## Jon99Fi Jonah 99Fi in Drosophila melanogaster [Q9VA66]

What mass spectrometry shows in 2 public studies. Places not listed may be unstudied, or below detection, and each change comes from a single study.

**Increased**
- whole third instar Drosophila melanogaster larvae; POLγ exonuclease-deficient mtDNA mutator vs tamas wild-type control: 11× (n=4)

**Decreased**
- dissected guts of adult male Drosophila melanogaster; P. entomophila infection (16 h) vs uninfected: quantified only in male uninfected (n=5)
- dissected guts of adult female Drosophila melanogaster; P. entomophila infection (16 h) vs uninfected: quantified only in female uninfected (n=5)